# Zea mays PPDK1 (Pyruvate, phosphate dikinase 1, chloroplastic)

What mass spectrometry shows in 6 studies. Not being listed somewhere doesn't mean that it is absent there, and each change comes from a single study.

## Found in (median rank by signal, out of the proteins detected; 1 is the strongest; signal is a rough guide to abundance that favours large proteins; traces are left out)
  leaf (Zea mays with Bipolaris maydis) [#42 of 680 (1 study)]
  leaf [#130 of 1400 (2 studies, 8 to 250)]
  root [#520 of 2100 (3 studies, 190 to 2600)]
  callus [#520 of 1400 (1 study)]
  embryo [#580 of 1700 (1 study)]

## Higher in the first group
  mature zygotic embryos of maize Tuxpeño VS-535 vs immature zygotic embryos of maize Tuxpeño VS-535; mature embryo vs immature embryo: 2.9x (n=3)

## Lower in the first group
  callus induced in culture from mature zygotic embryos of maize Tuxpeño VS-535 vs mature zygotic embryos of maize Tuxpeño VS-535; callus induced from mature embryo (one month) vs mature embryo: 4.8x (n=3)
  leaves of popcorn maize seedlings of the osmotic-tolerant inbred line 1824-2; PEG osmotic stress vs control in tolerant line: quantified only in Tolerant control (n=3)
  leaves of popcorn maize seedlings of the osmotic-sensitive inbred line 1877-3; PEG osmotic stress vs control in sensitive line: 16x (n=3)